Homo sapiens ENPP5 Ectonucleotide pyrophosphatase/phosphodiesterase family member 5

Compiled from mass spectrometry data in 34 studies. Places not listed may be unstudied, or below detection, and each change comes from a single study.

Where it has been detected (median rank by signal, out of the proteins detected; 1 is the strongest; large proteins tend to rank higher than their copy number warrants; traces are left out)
  cerebrospinal fluid [#770 of 1200 (8 studies, middle half 650 to 840)]
  LNCaP cells [#3000 of 7700 (2 studies, 2500 to 3600)]
  NCI-H660 cells [#3900 of 9500 (1 study)]
  2-cell embryo [#3300 of 6100 (1 study)]
  VCaP cells [#3600 of 7100 (1 study)]
  MDA-MB-231 cells [#4500 of 9400 (1 study)]
  induced pluripotent stem cells [#4300 of 7300 (1 study)]
  adrenal gland [#4300 of 6300 (1 study)]
  white matter [#4600 of 6900 (1 study)]
  COR-L24 cells [#5500 of 8500 (1 study)]
  iPSC-derived cardiomyocytes [#7400 of 11000 (1 study)]

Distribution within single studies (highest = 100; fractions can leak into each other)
  HCC1419 cells 100, HCC1143 cells 68, T47D cells 58, HCC38 cells 45, down to CAL-51 cells 19
  HCC2157 cells 100, SUM185PE cells 97, HCC1599 cells 55, HCC1937 cells 50, down to BT-549 cells 29

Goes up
  covalent PIN1 inhibitor CL71 vs DMSO — cultured human cells — 1.5-fold (n=2)
  Torin vs DMSO — cultured human cells (FamB set) — 1.5-fold (n=4)
  Torin plus ATR inhibitor vs Torin alone — cultured human cells (FamB set) — 1.3-fold (n=4)
  10 mM FAC vs untreated — human Huh7 hepatoma cells — 1.8-fold (n=4)
  10 mM FAC with copper vs untreated — human Huh7 hepatoma cells — 1.8-fold (n=4)
  induced hepatocytes vs iPSCs, both control — induced hepatocytes differentiated from human iPSCs in culture vs human induced pluripotent stem cells — quantified only in iHep control (n=5)
  day 17 of differentiation vs day 0 — human induced pluripotent stem cells differentiated into keratinocytes in culture — 8-fold (n=5)
  LNCaP prostate cancer cells vs benign RWPE-1 cells, both in MEM — human LNCaP prostate cancer cells vs human RWPE-1 benign prostate epithelial cells — 4-fold (n=3)
  compound T (48 h) vs DMSO — human LNCaP cells — 1.7-fold (n=3)
  cisplatin-resistant vs cisplatin-sensitive — human MDA-MB-231 triple-negative breast cancer cells — 1.7-fold (n=3)
  day 3 vs day 0 of neuronal induction, 2D culture — human ReNcell neural stem cells differentiated into neurons — 2.8-fold (n=2)
  day 8 vs day 0 of neuronal induction, 2D culture — human ReNcell neural stem cells differentiated into neurons — 2.6-fold (n=2)
  day 18 vs day 0 of neuronal induction, 2D culture — human ReNcell neural stem cells differentiated into neurons — 7.7-fold (n=2)
  day 8 vs day 0 of neuronal induction, 3D culture — human ReNcell neural stem cells differentiated into neurons — 2.4-fold (n=2)
  day 18 vs day 0 of neuronal induction, 3D culture — human ReNcell neural stem cells differentiated into neurons — 2.9-fold (n=2)

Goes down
  subarachnoid hemorrhage vs control — cerebrospinal fluid from human patients — 1.6-fold (n=4)
  CB039 (24 h) vs DMSO — human HCT-116 colon cancer cells — 1.5-fold (n=4)
  day 4 vs day 0 of neuronal differentiation — H9 human embryonic stem cells differentiating into induced neurons by NGN2 induction — 1.6-fold (n=2)
  day 6 vs day 0 of neuronal differentiation — H9 human embryonic stem cells differentiating into induced neurons by NGN2 induction — 1.8-fold (n=2)
  day 8 vs day 0 of neuronal differentiation — H9 human embryonic stem cells differentiating into induced neurons by NGN2 induction — 2.1-fold (n=2)
  day 10 vs day 0 of neuronal differentiation — H9 human embryonic stem cells differentiating into induced neurons by NGN2 induction — 2.2-fold (n=2)
  day 12 vs day 0 of neuronal differentiation — H9 human embryonic stem cells differentiating into induced neurons by NGN2 induction — 2.8-fold (n=2)
  iPSC-derived endothelial cells (day 21) vs undifferentiated iPSCs — human iPSC-derived endothelial cells vs human induced pluripotent stem cells — quantified only in iPSC (n=3)
  passage 0 vs day 17 of differentiation — human induced pluripotent stem cells differentiated into keratinocytes in culture — 8.5-fold (n=5)
  squamous cell carcinoma vs adenocarcinoma — early-stage non-small cell lung cancer tumours — 1.9-fold (n=32)
  large cell neuroendocrine carcinoma vs adenocarcinoma — early-stage non-small cell lung cancer tumours — 1.5-fold (n=10)
  tamoxifen-resistant (TAMR) vs parental, both serum-starved and unstimulated — human MCF7 breast cancer cells — 2.1-fold (n=3)
  PC3 prostate cancer cells vs benign RWPE-1 cells, both in MEM — human PC3 prostate cancer cells vs human RWPE-1 benign prostate epithelial cells — quantified only in RWPE-1 MEM (n=3)

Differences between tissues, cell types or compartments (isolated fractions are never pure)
  density fraction 7 (mitochondria-enriched EVs) vs fraction 4 (endo-lysosomal-enriched EVs) — extracellular vesicles isolated by density gradient from postmortem brain tissue of individuals with Alzheimer's disease — 1.8-fold lower (n=8)
  extracellular vesicles vs input CSF — Homo sapiens cerebrospinal fluid — 3.8-fold lower (n=2, technical repeats)
  skull vs pelvis — Homo sapiens — 1.6-fold lower (n=15)